Arabidopsis thaliana FUM2 (Fumarate hydratase 2) [Q9FI53]

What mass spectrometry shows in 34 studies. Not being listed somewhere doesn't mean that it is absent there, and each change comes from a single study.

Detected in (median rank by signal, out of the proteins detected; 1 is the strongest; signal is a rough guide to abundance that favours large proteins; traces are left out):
- leaf: rank 550 of 2700 (12 studies, middle half 380 to 910)
- seedling: rank 950 of 5600 (6 studies, 680 to 4200)
- rosette: rank 980 of 3100 (4 studies, 410 to 1200)
- whole plant: rank 1700 of 7300 (2 studies, 700 to 2600)
- seedling (Arabidopsis thaliana with Actinacidiphila cocklensis): rank 1000 of 2400 (1 study)
- leaf epidermis: rank 1400 of 3700 (1 study)
- seedling (Arabidopsis thaliana with Actinacidiphila bryophytorum): rank 1200 of 2400 (1 study)
- shoot: rank 1700 of 4400 (3 studies, 950 to 2400)
- leaf epidermis (Arabidopsis thaliana with Fusarium graminearum): rank 1800 of 3600 (1 study)

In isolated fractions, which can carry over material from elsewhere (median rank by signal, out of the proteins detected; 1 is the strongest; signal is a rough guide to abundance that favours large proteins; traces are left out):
- leaf, membranes: rank 390 of 2000 (2 studies, 260 to 530)

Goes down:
- ciaf1-1 mutant vs wild type Col-0 [leaves of mature rosette of Arabidopsis thaliana]: 1.3× (n=2)
- iron deficiency vs control [rosette leaves of hydroponically grown Arabidopsis thaliana Col-0 plants]: 2× (n=4)
- simultaneous copper and iron deficiency vs control [rosette leaves of hydroponically grown Arabidopsis thaliana Col-0 plants]: 1.8× (n=4)
- cold (5 °C, 7 days) in the dark vs 20 °C at standard light, both with dexamethasone [leaves of hydroponically grown Arabidopsis thaliana plants carrying dexamethasone-inducible HvCKX2 (DEX:CKX)]: 2.8×
- hypk-3 mutant vs wild type [leaves of Arabidopsis thaliana plants]: 3× (n=3)
- pNHP1 line vs wild type [leaves of 28-day-old Arabidopsis thaliana plants]: 1.9× (n=3)
- pNHP2 line vs wild type [leaves of 28-day-old Arabidopsis thaliana plants]: 1.7× (n=3)
- deg158 triple mutant vs wild type, normal light [leaves of 5-week-old Arabidopsis thaliana Col-0 plants]: 2.7× (n=4)
- G. diazotrophicus PAL5 volatiles (21 days) vs no volatiles [roots of Arabidopsis thaliana seedlings]: 1.7× (n=3)
- proUBQ10::sfGFP-MfnG (OMY-producing) vs wild type [shoots of 14-day-old Arabidopsis thaliana seedlings grown on MS Gelzan plates]: 2.2× (n=3)